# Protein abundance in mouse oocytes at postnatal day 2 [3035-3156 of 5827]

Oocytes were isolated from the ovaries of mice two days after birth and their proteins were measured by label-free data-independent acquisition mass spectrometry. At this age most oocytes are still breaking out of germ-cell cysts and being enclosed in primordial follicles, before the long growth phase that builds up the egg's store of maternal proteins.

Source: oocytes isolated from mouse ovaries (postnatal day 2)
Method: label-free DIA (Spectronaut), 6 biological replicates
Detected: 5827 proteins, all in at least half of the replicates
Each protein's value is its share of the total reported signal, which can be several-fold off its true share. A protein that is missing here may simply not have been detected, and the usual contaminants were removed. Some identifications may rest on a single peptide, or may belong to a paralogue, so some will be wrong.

Chtf18, Chromosome transmission fidelity protein 18 homolog [Q8BIW9]  35 ppm
Chfr, E3 ubiquitin-protein ligase CHFR [Q810L3]  35 ppm
Zdhhc13, Palmitoyltransferase ZDHHC13 [Q9CWU2]  35 ppm
Cbll1, E3 ubiquitin-protein ligase Hakai [Q9JIY2]  35 ppm
Nwd2, NACHT and WD repeat domain-containing protein 2 [Q6P5U7]  35 ppm
Gm18336, Predicted gene, 18336 [A0A140LIU8]  35 ppm
Mrpl16, Large ribosomal subunit protein uL16m [Q99N93]  35 ppm
Gpsm1, G-protein-signaling modulator 1 [Q6IR34]  35 ppm
Ccdc86, Coiled-coil domain-containing protein 86 [Q9JJ89]  35 ppm
Msrb3, Peptide-methionine (R)-S-oxide reductase [A0A0R4J139]  35 ppm
Hras, GTPase HRas [Q61411]  35 ppm
Arhgap17, Rho GTPase-activating protein 17 [Q3UIA2]  35 ppm
Usp10, Ubiquitin carboxyl-terminal hydrolase 10 [P52479]  35 ppm
Ncbp1, Nuclear cap-binding protein subunit 1 [Q3UYV9]  35 ppm
Arrb2, Beta-arrestin-2 [Q91YI4]  35 ppm
Fbxw14, F-box and WD-40 domain protein 14 [Q8C2Y5]  35 ppm
Diaph3, Protein diaphanous homolog 3 [Q9Z207]  35 ppm
C3, Complement C3 [P01027]  35 ppm
Ift46, Intraflagellar transport protein 46 homolog [Q9DB07]  35 ppm
Rabggtb, Geranylgeranyl transferase type-2 subunit beta [P53612]  35 ppm
Kif16b, Kinesin-like protein KIF16B [B1AVY7]  35 ppm
Spin1, Spindlin-1 [Q61142]  35 ppm
Spa17, Sperm surface protein Sp17 [Q62252]  35 ppm
Bet1, BET1 homolog [O35623]  35 ppm
Ero1a, ERO1-like protein alpha [Q8R180]  35 ppm
Polr1a, DNA-directed RNA polymerase I subunit RPA1 [O35134]  35 ppm
Cops9, COP9 signalosome complex subunit 9 [D3Z159]  35 ppm
Tdrd5, Tudor domain-containing protein 5 [Q5VCS6]  35 ppm
Med1, Mediator of RNA polymerase II transcription subunit 1 [Q925J9]  34 ppm
Mrpl49, Large ribosomal subunit protein mL49 [Q9CQ40]  34 ppm
Nin, Ninein [Q61043]  34 ppm
Trub1, Pseudouridylate synthase TRUB1 [Q8C0D0]  34 ppm
Becn1, Beclin-1 [O88597]  34 ppm
Plvap, Plasmalemma vesicle-associated protein [Q91VC4]  34 ppm
Pdlim7, PDZ and LIM domain protein 7 [Q3TJD7]  34 ppm
Fbxw9, F-box and WD-40 domain protein 9 [F8VPX2]  34 ppm
Ranbp10, Ran-binding protein 10 [Q6VN19]  34 ppm
Hmbs, Porphobilinogen deaminase [P22907]  34 ppm
Uba3, NEDD8-activating enzyme E1 catalytic subunit [Q8C878]  34 ppm
Spryd4, SPRY domain-containing protein 4 [Q91WK1]  34 ppm
Grcc10, Protein C10 [O35127]  34 ppm
Lyrm9, LYR motif-containing protein 9 [Q3UN90]  34 ppm
Imp3, U3 small nucleolar ribonucleoprotein protein IMP3 [Q921Y2]  34 ppm
Rbmx2, RNA-binding motif protein, X-linked 2 [Q8R0F5]  34 ppm
Ripk2, Receptor-interacting serine/threonine-protein kinase 2 [P58801]  34 ppm
Mtg1, Mitochondrial ribosome-associated GTPase 1 [Q8R2R6]  34 ppm
Ap3d1, AP-3 complex subunit delta-1 [O54774]  34 ppm
Carm1, Histone-arginine methyltransferase CARM1 [Q9WVG6]  34 ppm
Ilk, Scaffold protein ILK [O55222]  34 ppm
Tatdn1, Deoxyribonuclease TATDN1 [Q6P8M1]  34 ppm
Cwf19l1, CWF19-like protein 1 [Q8CI33]  34 ppm
Smg1, Serine/threonine-protein kinase SMG1 [Q8BKX6]  34 ppm
Ecsit, Evolutionarily conserved signaling intermediate in Toll pathway, mitochondrial [Q9QZH6]  34 ppm
Uevld, Ubiquitin-conjugating enzyme E2 variant 3 [Q3U1V6]  34 ppm
Scaf11, SR-related CTD-associated factor 11 [E9PZM7]  34 ppm
Slc27a2, Long-chain fatty acid transport protein 2 [O35488]  34 ppm
Aqr, RNA helicase aquarius [Q8CFQ3]  34 ppm
Ppp1r12a, Protein phosphatase 1 regulatory subunit 12A [Q9DBR7]  34 ppm
Scfd2, Sec1 family domain-containing protein 2 [Q8BTY8]  34 ppm
Fggy, FGGY carbohydrate kinase domain-containing protein [A2AJL3]  34 ppm
Ten1, CST complex subunit TEN1 [Q9D7K2]  34 ppm
Gapvd1, GTPase-activating protein and VPS9 domain-containing protein 1 [Q6PAR5]  34 ppm
Smarca2, Probable global transcription activator SNF2L2 [H3BLH0]  34 ppm
Pex16, Peroxisomal membrane protein PEX16 [Q91XC9]  34 ppm
Tln1, Talin-1 [P26039]  34 ppm
Wipf3, WAS/WASL-interacting protein family member 3 [P0C7L0]  34 ppm
Kif1b, Kinesin-like protein KIF1B [Q60575]  34 ppm
Parp2, Poly [ADP-ribose] polymerase 2 [O88554]  34 ppm
Ogfr, Opioid growth factor receptor [Q99PG2]  34 ppm
Pi4k2a, Phosphatidylinositol 4-kinase type 2-alpha [Q2TBE6]  33 ppm
Hectd1, E3 ubiquitin-protein ligase [F8WIE5]  33 ppm
Rad51, DNA repair protein RAD51 homolog 1 [Q08297]  33 ppm
Gm45194, Predicted gene 45194 [A0A140LI45]  33 ppm
Dnah9, Dynein, axonemal, heavy chain 9 [B1AR51]  33 ppm
Pxdn, Peroxidasin homolog [Q3UQ28]  33 ppm
Anks1a, Ankyrin repeat and SAM domain-containing protein 1A [P59672]  33 ppm
Dph1, 2-(3-amino-3-carboxypropyl)histidine synthase subunit 1 [Q5NCQ5]  33 ppm
Q9D7E4, UPF0449 protein C19orf25 homolog  33 ppm
Snupn, Snurportin-1 [Q80W37]  33 ppm
Dhtkd1, 2-oxoadipate dehydrogenase complex component E1 [A2ATU0]  33 ppm
Lsm14a, Protein LSM14 homolog A [Q8K2F8]  33 ppm
Trip4, Activating signal cointegrator 1 [Q9QXN3]  33 ppm
Cep85, Centrosomal protein of 85 kDa [Q8BMK0]  33 ppm
Ankzf1, tRNA endonuclease ANKZF1 [Q80UU1]  33 ppm
Setx, Probable helicase senataxin [A2AKX3]  33 ppm
Nif3l1, NIF3-like protein 1 [Q9EQ80]  33 ppm
Ddx27, Probable ATP-dependent RNA helicase DDX27 [Q921N6]  33 ppm
Rab6b, Ras-related protein Rab-6B [P61294]  33 ppm
Acsl6, Long-chain-fatty-acid--CoA ligase [Q5F2C5]  33 ppm
Slc35f6, Solute carrier family 35 member F6 [Q8VE96]  33 ppm
Ggps1, Geranylgeranyl pyrophosphate synthase [Q9WTN0]  33 ppm
Ascc2, Activating signal cointegrator 1 complex subunit 2 [Q91WR3]  33 ppm
Abi1, Abl interactor 1 [Q8CBW3]  33 ppm
Mospd1, Motile sperm domain-containing protein 1 [Q8VEL0]  33 ppm
Ccdc97, Coiled-coil domain-containing protein 97 [Q9DBT3]  33 ppm
Aldh3a1, Aldehyde dehydrogenase, dimeric NADP-preferring [P47739]  33 ppm
Gtf2f2, General transcription factor IIF subunit 2 [Q8R0A0]  33 ppm
Zng1, Zinc-regulated GTPase metalloprotein activator 1 [Q8VEH6]  33 ppm
Bccip, BRCA2 and CDKN1A-interacting protein [Q9CWI3]  33 ppm
Tacc3, Transforming acidic coiled-coil-containing protein 3 [Q9JJ11]  33 ppm
Rab11fip1, Rab11 family-interacting protein 1 [E9Q8L9]  33 ppm
Ndor1, NADPH-dependent diflavin oxidoreductase 1 [A2AI05]  33 ppm
Nubp1, Cytosolic Fe-S cluster assembly factor NUBP1 [Q9R060]  33 ppm
Atp2c1, Calcium-transporting ATPase [Q3UZR5]  33 ppm
Vwde, von Willebrand factor D and EGF domain-containing protein [A0A0N4SVZ4]  33 ppm
Mapda, N6-Methyl-AMP deaminase [Q80SY6]  33 ppm
Gna13, Guanine nucleotide-binding protein subunit alpha-13 [P27601]  33 ppm
Cox6b2, Cytochrome c oxidase subunit 6B2 [Q80ZN9]  33 ppm
Gpi, Glucose-6-phosphate isomerase [P06745]  33 ppm
Ncbp3, Nuclear cap-binding protein subunit 3 [Q8BZR9]  33 ppm
Mrpl13, Large ribosomal subunit protein uL13m [Q9D1P0]  33 ppm
Psmb3, Proteasome subunit beta type-3 [Q9R1P1]  33 ppm
Smarcal1, SWI/SNF-related matrix-associated actin-dependent regulator of chromatin subfamily A-like protein 1 [Q8BJL0]  33 ppm
Cfap20, Cilia- and flagella-associated protein 20 [Q8BTU1]  33 ppm
Isca1, Iron-sulfur cluster assembly 1 homolog, mitochondrial [Q9D924]  33 ppm
Acadsb, Short/branched chain specific acyl-CoA dehydrogenase, mitochondrial [Q9DBL1]  33 ppm
Lrrfip1, Leucine-rich repeat flightless-interacting protein 1 [Q3UZ39]  33 ppm
Pcbp3, Poly(rC)-binding protein 3 [P57722]  33 ppm
Wapl, Wings apart-like protein homolog [Q65Z40]  32 ppm
Atpaf1, ATP synthase mitochondrial F1 complex assembly factor 1 [Q811I0]  32 ppm
Lpin2, Phosphatidate phosphatase LPIN2 [Q99PI5]  32 ppm
Pogz, Pogo transposable element with ZNF domain [Q8BZH4]  32 ppm